# Bacillus subtilis ymcA deletion versus wild type: whole-cell proteome in exponential growth before heat shock

YmcA, together with YlbF and YaaT, forms the Y-complex, which directs the membrane-anchored endonuclease RNase Y to particular RNAs, including mRNAs for translation proteins and ribosomal RNA in mature ribosomes. Wild-type and ymcA-deleted Bacillus subtilis were grown in LB at 37 °C to exponential phase, and whole-cell proteomes were compared just before a heat shock. The Y-complex is also known to be needed for efficient sporulation and biofilm formation.

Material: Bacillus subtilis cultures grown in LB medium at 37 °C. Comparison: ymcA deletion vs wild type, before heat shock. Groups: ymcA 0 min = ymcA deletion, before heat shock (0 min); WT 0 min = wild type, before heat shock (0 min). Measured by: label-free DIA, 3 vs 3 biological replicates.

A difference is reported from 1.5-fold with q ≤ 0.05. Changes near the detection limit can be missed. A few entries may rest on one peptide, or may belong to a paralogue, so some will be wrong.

Of 2116 proteins tested, 145 were higher and 67 lower in “ymcA 0 min” than in “WT 0 min”.

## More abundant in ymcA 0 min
{"gene name": "rpmI", "protein name": "Large ribosomal subunit protein bL35", "fold change": "17x"}
{"gene name": "yqgA", "protein name": "Cell wall-binding protein YqgA", "fold change": "13x"}
{"gene name": "rplX", "protein name": "Large ribosomal subunit protein uL24", "fold change": "11x"}
{"gene name": "ywqD", "protein name": "Tyrosine-protein kinase YwqD", "fold change": "7.3x"}
{"gene name": "yfhI", "protein name": "Uncharacterized MFS-type transporter YfhI", "fold change": "6.8x"}
{"gene name": "deoR", "protein name": "Deoxyribonucleoside regulator", "fold change": "6.1x"}
{"gene name": "rpmJ", "protein name": "Large ribosomal subunit protein bL36", "fold change": "5.4x"}
{"gene name": "fhuC", "protein name": "Iron(3+)-hydroxamate import ATP-binding protein FhuC", "fold change": "5.1x"}
{"gene name": "ywzC", "protein name": "UPF0741 protein YwzC", "fold change": "4.7x"}
{"gene name": "yqgB", "protein name": "Uncharacterized protein YqgB", "fold change": "4.6x"}
{"gene name": "secY", "protein name": "Protein translocase subunit SecY", "fold change": "4.5x"}
{"gene name": "yktB", "protein name": "UPF0637 protein YktB", "fold change": "4.4x"}
{"gene name": "opuAB", "protein name": "Glycine betaine transport system permease protein OpuAB", "fold change": "4.4x"}
{"gene name": "rpsD", "protein name": "Small ribosomal subunit protein uS4", "fold change": "4.3x"}
{"gene name": "fabI", "protein name": "Enoyl-[acyl-carrier-protein] reductase [NADH] FabI", "fold change": "3.9x"}
{"gene name": "xkdN", "protein name": "Phage-like element PBSX protein XkdN", "fold change": "3.9x"}
{"gene name": "yopJ", "protein name": "SPbeta prophage-derived uncharacterized protein YopJ", "fold change": "3.8x"}
{"gene name": "cspR", "protein name": "Putative tRNA (cytidine(34)-2'-O)-methyltransferase", "fold change": "3.8x"}
{"gene name": "yxiE", "protein name": "Universal stress protein YxiE", "fold change": "3.7x"}
{"gene name": "yfmM", "protein name": "Uncharacterized ABC transporter ATP-binding protein YfmM", "fold change": "3.7x"}
{"gene name": "rpsK", "protein name": "Small ribosomal subunit protein uS11", "fold change": "3.7x"}
{"gene name": "ythP", "protein name": "Uncharacterized ABC transporter ATP-binding protein YthP", "fold change": "3.5x"}
{"gene name": "rodA", "protein name": "Peptidoglycan glycosyltransferase RodA", "fold change": "3.4x"}
{"gene name": "mnmE", "protein name": "tRNA modification GTPase MnmE", "fold change": "3.4x"}
{"gene name": "nrgB", "protein name": "Nitrogen regulatory PII-like protein", "fold change": "3.4x"}
{"gene name": "mtrB", "protein name": "Transcription attenuation protein MtrB", "fold change": "3.3x"}
{"gene name": "fabL", "protein name": "Enoyl-[acyl-carrier-protein] reductase [NADPH] FabL", "fold change": "3.3x"}
{"gene name": "atpG", "protein name": "ATP synthase gamma chain", "fold change": "3.2x"}
{"gene name": "rpsQ", "protein name": "Small ribosomal subunit protein uS17", "fold change": "3.2x"}
{"gene name": "rpsO", "protein name": "Small ribosomal subunit protein uS15", "fold change": "3.2x"}
{"gene name": "fhuD", "protein name": "Iron(3+)-hydroxamate-binding protein FhuD", "fold change": "3.2x"}
{"gene name": "yfkA", "protein name": "Putative protein YfkA", "fold change": "3.1x"}
{"gene name": "rplN", "protein name": "Large ribosomal subunit protein uL14", "fold change": "3.1x"}
{"gene name": "rplI", "protein name": "Large ribosomal subunit protein bL9", "fold change": "3.1x"}
{"gene name": "mecA", "protein name": "Adapter protein MecA 1", "fold change": "3.1x"}
{"gene name": "ywqE", "protein name": "Tyrosine-protein phosphatase YwqE", "fold change": "3x"}
{"gene name": "yckB", "protein name": "Probable ABC transporter extracellular-binding protein YckB", "fold change": "3x"}
{"gene name": "lytE", "protein name": "Probable peptidoglycan endopeptidase LytE", "fold change": "3x"}
{"gene name": "yorG", "protein name": "SPbeta prophage-derived uncharacterized protein YorG", "fold change": "2.9x"}
{"gene name": "yjdI", "protein name": "Putative Cys-tRNA(Pro)/Cys-tRNA(Cys) deacylase YjdI", "fold change": "2.8x"}
{"gene name": "tsaB", "protein name": "tRNA threonylcarbamoyladenosine biosynthesis protein TsaB", "fold change": "2.8x"}
{"gene name": "gcvT", "protein name": "Aminomethyltransferase", "fold change": "2.8x"}
{"gene name": "frlB", "protein name": "Fructosamine deglycase FrlB", "fold change": "2.7x"}
{"gene name": "rpsE", "protein name": "Small ribosomal subunit protein uS5", "fold change": "2.6x"}
{"gene name": "murAA", "protein name": "UDP-N-acetylglucosamine 1-carboxyvinyltransferase 1", "fold change": "2.6x"}
{"gene name": "rluB", "protein name": "Ribosomal large subunit pseudouridine synthase B", "fold change": "2.6x"}
{"gene name": "floA", "protein name": "Flotillin-like protein FloA", "fold change": "2.6x"}
{"gene name": "yqiT", "protein name": "Leucine dehydrogenase", "fold change": "2.5x"}
{"gene name": "mcsB", "protein name": "Protein-arginine kinase", "fold change": "2.5x"}
{"gene name": "yfjO", "protein name": "Uncharacterized RNA methyltransferase YfjO", "fold change": "2.5x"}
{"gene name": "rplO", "protein name": "Large ribosomal subunit protein uL15", "fold change": "2.5x"}
{"gene name": "glvA", "protein name": "Maltose-6'-phosphate glucosidase", "fold change": "2.4x"}
{"gene name": "dapH", "protein name": "2,3,4,5-tetrahydropyridine-2,6-dicarboxylate N-acetyltransferase", "fold change": "2.4x"}
{"gene name": "ytsJ", "protein name": "Bifunctional malic/malolactic enzyme", "fold change": "2.4x"}
{"gene name": "yitL", "protein name": "Uncharacterized protein YitL", "fold change": "2.3x"}
{"gene name": "rplD", "protein name": "Large ribosomal subunit protein uL4", "fold change": "2.3x"}
{"gene name": "ypoP", "protein name": "Uncharacterized HTH-type transcriptional regulator YpoP", "fold change": "2.3x"}
{"gene name": "tmk", "protein name": "Thymidylate kinase", "fold change": "2.3x"}
{"gene name": "rpoA", "protein name": "DNA-directed RNA polymerase subunit alpha", "fold change": "2.2x"}
{"gene name": "ykvY", "protein name": "Putative dipeptidase YkvY", "fold change": "2.2x"}
{"gene name": "rplM", "protein name": "Large ribosomal subunit protein uL13", "fold change": "2.2x"}
{"gene name": "gpmI", "protein name": "2,3-bisphosphoglycerate-independent phosphoglycerate mutase", "fold change": "2.2x"}
{"gene name": "rplB", "protein name": "Large ribosomal subunit protein uL2", "fold change": "2.2x"}
{"gene name": "yaaT", "protein name": "Stage 0 sporulation protein YaaT", "fold change": "2.2x"}
{"gene name": "yfmL", "protein name": "Probable ATP-dependent RNA helicase YfmL", "fold change": "2.2x"}
{"gene name": "mtlD", "protein name": "Mannitol-1-phosphate 5-dehydrogenase", "fold change": "2.1x"}
{"gene name": "rpmB", "protein name": "Large ribosomal subunit protein bL28", "fold change": "2.1x"}
{"gene name": "cheR", "protein name": "Chemotaxis protein methyltransferase", "fold change": "2.1x"}
{"gene name": "metK", "protein name": "S-adenosylmethionine synthase", "fold change": "2x"}
{"gene name": "clpX", "protein name": "ATP-dependent Clp protease ATP-binding subunit ClpX", "fold change": "2x"}
{"gene name": "bshB2", "protein name": "Probable N-acetyl-alpha-D-glucosaminyl L-malate deacetylase 2", "fold change": "2x"}
{"gene name": "mreC", "protein name": "Cell shape-determining protein MreC", "fold change": "2x"}
{"gene name": "ydbJ", "protein name": "Uncharacterized ABC transporter ATP-binding protein YdbJ", "fold change": "2x"}
{"gene name": "pbpD", "protein name": "Penicillin-binding protein 4", "fold change": "2x"}
{"gene name": "dapX", "protein name": "Probable N-acetyl-LL-diaminopimelate aminotransferase", "fold change": "2x"}
{"gene name": "alaS", "protein name": "Alanine--tRNA ligase", "fold change": "1.9x"}
{"gene name": "ylyB", "protein name": "Uncharacterized RNA pseudouridine synthase YlyB", "fold change": "1.9x"}
{"gene name": "asnS", "protein name": "Asparagine--tRNA ligase", "fold change": "1.9x"}
{"gene name": "groES", "protein name": "Co-chaperonin GroES", "fold change": "1.9x"}
{"gene name": "dltA", "protein name": "D-alanine--D-alanyl carrier protein ligase", "fold change": "1.9x"}
{"gene name": "yjlD", "protein name": "NADH dehydrogenase-like protein YjlD", "fold change": "1.9x"}
{"gene name": "rpsC", "protein name": "Small ribosomal subunit protein uS3", "fold change": "1.8x"}
{"gene name": "speE", "protein name": "Polyamine aminopropyltransferase", "fold change": "1.8x"}
{"gene name": "tuf", "protein name": "Elongation factor Tu", "fold change": "1.8x"}
{"gene name": "nrnA", "protein name": "Bifunctional oligoribonuclease and PAP phosphatase NrnA", "fold change": "1.8x"}
{"gene name": "ccpA", "protein name": "Catabolite control protein A", "fold change": "1.8x"}
{"gene name": "mreB", "protein name": "Cell shape-determining protein MreB", "fold change": "1.8x"}
{"gene name": "glpK", "protein name": "Glycerol kinase", "fold change": "1.7x"}
{"gene name": "ftsZ", "protein name": "Cell division protein FtsZ", "fold change": "1.7x"}
{"gene name": "atpA", "protein name": "ATP synthase subunit alpha", "fold change": "1.7x"}
{"gene name": "rpmC", "protein name": "Large ribosomal subunit protein uL29", "fold change": "1.7x"}
{"gene name": "qoxB", "protein name": "Quinol oxidase subunit 1", "fold change": "1.7x"}
{"gene name": "tsf", "protein name": "Elongation factor Ts", "fold change": "1.6x"}
{"gene name": "asnB", "protein name": "Asparagine synthetase [glutamine-hydrolyzing] 1", "fold change": "1.6x"}

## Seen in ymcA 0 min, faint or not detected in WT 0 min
{"gene": "tcyB", "protein": "L-cystine transport system permease protein TcyB", "replicates detected": "3/3"}
{"gene": "pit", "protein": "Probable low-affinity inorganic phosphate transporter", "replicates detected": "3/3"}
{"gene": "pksR", "protein": "Polyketide synthase PksR", "replicates detected": "3/3"}
{"gene": "trpE", "protein": "Anthranilate synthase component 1", "replicates detected": "3/3"}
{"gene": "ydjP", "protein": "AB hydrolase superfamily protein YdjP", "replicates detected": "3/3"}
{"gene": "iscS2", "protein": "Putative cysteine desulfurase IscS 2", "replicates detected": "3/3"}
{"gene": "ydhI", "protein": "Uncharacterized protein YdhI", "replicates detected": "3/3"}
{"gene": "yqfW", "protein": "Putative nucleotidase YqfW", "replicates detected": "3/3"}
{"gene": "yckA", "protein": "Probable amino-acid ABC transporter permease protein YckA", "replicates detected": "3/3"}
{"gene": "ymzA", "protein": "Uncharacterized protein YmzA", "replicates detected": "3/3"}
{"gene": "trpF", "protein": "N-(5'-phosphoribosyl)anthranilate isomerase", "replicates detected": "3/3"}
{"gene": "xkdM", "protein": "Phage-like element PBSX protein XkdM", "replicates detected": "3/3"}
{"gene": "rocE", "protein": "Amino-acid permease RocE", "replicates detected": "3/3"}
{"gene": "cdd", "protein": "Cytidine deaminase", "replicates detected": "3/3"}
{"gene": "yozB", "protein": "Uncharacterized membrane protein YozB", "replicates detected": "3/3"}
{"gene": "ydbK", "protein": "Uncharacterized membrane protein YdbK", "replicates detected": "3/3"}
{"gene": "ylbG", "protein": "UPF0298 protein YlbG", "replicates detected": "3/3"}
{"gene": "yhdF", "protein": "Uncharacterized oxidoreductase YhdF", "replicates detected": "3/3"}
{"gene": "xpaC", "protein": "Protein XpaC", "replicates detected": "3/3"}
{"gene": "yrzF", "protein": "Putative serine/threonine-protein kinase YrzF", "replicates detected": "3/3"}
{"gene": "yvpB", "protein": "Uncharacterized protein YvpB", "replicates detected": "3/3"}
{"gene": "xkdK", "protein": "Phage-like element PBSX protein XkdK", "replicates detected": "3/3"}
{"gene": "yqjY", "protein": "Uncharacterized protein YqjY", "replicates detected": "3/3"}
{"gene": "yozV", "protein": "Uncharacterized membrane protein YozV", "replicates detected": "3/3"}
{"gene": "yqjQ", "protein": "Uncharacterized oxidoreductase YqjQ", "replicates detected": "3/3"}
{"gene": "rsbS", "protein": "RsbT antagonist protein RsbS", "replicates detected": "3/3"}
{"gene": "yqhS", "protein": "3-dehydroquinate dehydratase", "replicates detected": "3/3"}
{"gene": "yonC", "protein": "SPbeta prophage-derived uncharacterized protein YonC", "replicates detected": "3/3"}
{"gene": "hutP", "protein": "Hut operon positive regulatory protein", "replicates detected": "3/3"}
{"gene": "yplP", "protein": "Putative sigma L-dependent transcriptional regulator YplP", "replicates detected": "3/3"}
{"gene": "malK", "protein": "Sensor histidine kinase MalK", "replicates detected": "3/3"}
{"gene": "thiN", "protein": "Thiamine pyrophosphokinase", "replicates detected": "3/3"}
{"gene": "uptA", "protein": "Undecaprenyl phosphate transporter A", "replicates detected": "3/3"}
{"gene": "khpA", "protein": "RNA-binding protein KhpA", "replicates detected": "3/3"}
{"gene": "yfmE", "protein": "Fe(3+)-citrate import system permease protein YfmE", "replicates detected": "3/3"}
{"gene": "yvjA", "protein": "UPF0750 membrane protein YvjA", "replicates detected": "3/3"}
{"gene": "rimI", "protein": "Putative [ribosomal protein bS18]-alanine N-acetyltransferase", "replicates detected": "3/3"}
{"gene": "iolE", "protein": "Inosose dehydratase", "replicates detected": "3/3"}
{"gene": "prpE", "protein": "Bis(5'-nucleosyl)-tetraphosphatase PrpE [asymmetrical]", "replicates detected": "3/3"}
{"gene": "yxlJ", "protein": "Putative 3-methyladenine DNA glycosylase", "replicates detected": "3/3"}
{"gene": "recS", "protein": "Probable ATP-dependent DNA helicase RecS", "replicates detected": "3/3"}
{"gene": "dnaD", "protein": "Replicative helicase loading/DNA remodeling protein DnaD", "replicates detected": "3/3"}
{"gene": "trpD", "protein": "Anthranilate phosphoribosyltransferase", "replicates detected": "3/3"}
{"gene": "ykvU", "protein": "Sporulation protein YkvU", "replicates detected": "3/3"}
{"gene": "fhuG", "protein": "Iron(3+)-hydroxamate import system permease protein FhuG", "replicates detected": "3/3"}
{"gene": "braB", "protein": "Branched-chain amino acid permease BraB", "replicates detected": "3/3"}
{"gene": "fliW", "protein": "Flagellar assembly factor FliW", "replicates detected": "3/3"}
{"gene": "spxH", "protein": "ClpXP adapter protein SpxH", "replicates detected": "3/3"}
{"gene": "nrdEB", "protein": "Ribonucleoside-diphosphate reductase NrdEB subunit alpha", "replicates detected": "3/3"}
{"gene": "yfiZ", "protein": "Probable siderophore transport system permease protein YfiZ", "replicates detected": "3/3"}
{"gene": "xepA", "protein": "Phage-like element PBSX protein XepA", "replicates detected": "3/3"}

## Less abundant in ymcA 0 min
{"gene": "srtD", "protein": "Sortase D", "fold change": "9.2x"}
{"gene": "araE", "protein": "Arabinose-proton symporter", "fold change": "9.1x"}
{"gene": "mtbP", "protein": "Putative type II methyltransferase M.BsuMIIP", "fold change": "9x"}
{"gene": "pdhI", "protein": "Pyruvate dehydrogenase inhibitor", "fold change": "8.9x"}
{"gene": "yitJ", "protein": "Bifunctional homocysteine S-methyltransferase/5,10-methylenetetrahydrofolate reductase", "fold change": "7.5x"}
{"gene": "yorD", "protein": "SPbeta prophage-derived stress response protein SCP1", "fold change": "6.7x"}
{"gene": "qcrA", "protein": "Menaquinol:cytochrome c reductase iron-sulfur subunit", "fold change": "6.7x"}
{"gene": "yfmS", "protein": "Putative sensory transducer protein YfmS", "fold change": "6.2x"}
{"gene": "yobO", "protein": "Putative phage-related protein YobO", "fold change": "5.9x"}
{"gene": "ykfA", "protein": "Probable murein peptide carboxypeptidase", "fold change": "5.9x"}
{"gene": "yqbC", "protein": "Uncharacterized protein YqbC", "fold change": "5.4x"}
{"gene": "appD", "protein": "Oligopeptide transport ATP-binding protein AppD", "fold change": "4.9x"}
{"gene": "mrpD", "protein": "Na(+)/H(+) antiporter subunit D", "fold change": "4.7x"}
{"gene": "yhxD", "protein": "Uncharacterized oxidoreductase YhxD", "fold change": "4.6x"}
{"gene": "ypjD", "protein": "Uncharacterized protein YpjD", "fold change": "4.4x"}
{"gene": "yitI", "protein": "Uncharacterized N-acetyltransferase YitI", "fold change": "3.9x"}
{"gene": "ndoAI", "protein": "Antitoxin EndoAI", "fold change": "3.9x"}
{"gene": "fabHB", "protein": "Beta-ketoacyl-[acyl-carrier-protein] synthase III 2", "fold change": "3.9x"}
{"gene": "motA", "protein": "Motility protein A", "fold change": "3.7x"}
{"gene": "ydeS", "protein": "Uncharacterized HTH-type transcriptional regulator YdeS", "fold change": "3.4x"}
{"gene": "hpr", "protein": "DNA-binding transcriptional repressor ScoC", "fold change": "3.2x"}
{"gene": "purL", "protein": "Phosphoribosylformylglycinamidine synthase subunit PurL", "fold change": "3.1x"}
{"gene": "yvgJ", "protein": "Lipoteichoic acid synthase-like YvgJ", "fold change": "2.8x"}
{"gene": "cypB", "protein": "Bifunctional cytochrome P450/NADPH--P450 reductase 2", "fold change": "2.7x"}
{"gene": "acoB", "protein": "Acetoin:2,6-dichlorophenolindophenol oxidoreductase subunit beta", "fold change": "2.6x"}
{"gene": "cheV", "protein": "Chemotaxis protein CheV", "fold change": "2.6x"}
{"gene": "gbsB", "protein": "Choline dehydrogenase", "fold change": "2.6x"}
{"gene": "cspC", "protein": "Cold shock protein CspC", "fold change": "2.5x"}
{"gene": "dppE", "protein": "Dipeptide-binding protein DppE", "fold change": "2.5x"}
{"gene": "tasA", "protein": "Major biofilm matrix component", "fold change": "2.5x"}
{"gene": "fliY", "protein": "Flagellar motor switch phosphatase FliY", "fold change": "2.5x"}
{"gene": "adk", "protein": "Adenylate kinase", "fold change": "2.5x"}
{"gene": "ccdB", "protein": "Protein CcdB", "fold change": "2.3x"}
{"gene": "yhcH", "protein": "Uncharacterized ABC transporter ATP-binding protein YhcH", "fold change": "2.3x"}
{"gene": "yfmT", "protein": "Benzaldehyde dehydrogenase YfmT", "fold change": "2.3x"}
{"gene": "yfmQ", "protein": "Uncharacterized protein YfmQ", "fold change": "2.3x"}
{"gene": "hag", "protein": "Flagellin", "fold change": "2.2x"}
{"gene": "pta", "protein": "Phosphate acetyltransferase", "fold change": "2.2x"}
{"gene": "ydbP", "protein": "Thioredoxin-like protein YdbP", "fold change": "2.1x"}
{"gene": "lutB", "protein": "Lactate utilization protein B", "fold change": "2.1x"}
{"gene": "hit", "protein": "Protein hit", "fold change": "2.1x"}
{"gene": "resD", "protein": "Transcriptional regulatory protein ResD", "fold change": "1.9x"}
{"gene": "wapI", "protein": "Immunity protein WapI", "fold change": "1.8x"}
{"gene": "purA", "protein": "Adenylosuccinate synthetase", "fold change": "1.8x"}

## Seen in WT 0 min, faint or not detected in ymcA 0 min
{"gene": "pksJ", "protein name": "Polyketide synthase PksJ", "replicates detected": "3/3"}
{"gene": "yjlB", "protein name": "Uncharacterized protein YjlB", "replicates detected": "3/3"}
{"gene": "nagZ", "protein name": "Beta-hexosaminidase", "replicates detected": "3/3"}
{"gene": "yodI", "protein name": "Uncharacterized protein YodI", "replicates detected": "3/3"}
{"gene": "yqgT", "protein name": "Uncharacterized protein YqgT", "replicates detected": "3/3"}
{"gene": "cotW", "protein name": "Spore coat protein W", "replicates detected": "3/3"}
{"gene": "spoIIAA", "protein name": "Anti-sigma F factor antagonist", "replicates detected": "3/3"}
{"gene": "sigF", "protein name": "RNA polymerase sigma-F factor", "replicates detected": "3/3"}
{"gene": "spoIIAB", "protein name": "Anti-sigma F factor", "replicates detected": "3/3"}
{"gene": "cotS", "protein name": "Spore coat protein S", "replicates detected": "3/3"}
{"gene": "ymcA", "protein name": "Uncharacterized protein YmcA", "replicates detected": "3/3"}
{"gene": "dpaB", "protein name": "Dipicolinate synthase subunit B", "replicates detected": "3/3"}
{"gene": "yfhD", "protein name": "Uncharacterized protein YfhD", "replicates detected": "3/3"}
{"gene": "cgeA", "protein name": "Spore crust protein CgeA", "replicates detected": "3/3"}
{"gene": "yxeE", "protein name": "Protein YxeE", "replicates detected": "3/3"}
{"gene": "sspC/sspA/sspB", "protein name": "Small, acid-soluble spore protein C", "replicates detected": "3/3"}
{"gene": "yjiC", "protein name": "NDP-glycosyltransferase YjiC", "replicates detected": "3/3"}
{"gene": "ylxW", "protein name": "UPF0749 protein YlxW", "replicates detected": "3/3"}
{"gene": "yhcN", "protein name": "Probable spore germination lipoprotein YhcN", "replicates detected": "3/3"}
{"gene": "prkA", "protein name": "ATP-dependent protease PrkA", "replicates detected": "3/3"}
{"gene": "nhaX", "protein name": "Stress response protein NhaX", "replicates detected": "3/3"}
{"gene": "yuzA", "protein name": "Uncharacterized membrane protein YuzA", "replicates detected": "3/3"}
{"gene": "yfnG", "protein name": "Putative sugar dehydratase/epimerase YfnG", "replicates detected": "3/3"}

Several ribosomal proteins (bL35, uL24, bL36, uS4, uS11, uS17, uL15) and elongation factor Tu are more abundant without YmcA, in line with the Y-complex's role in limiting ribosome levels. Early sporulation proteins such as sigma-F, SpoIIAA, SpoIIAB and the spore proteins CotS, CotW and DpaB were detected only in wild type, consistent with the known sporulation defect of Y-complex mutants. The mutant is a single deletion strain, so some changes may reflect strain background.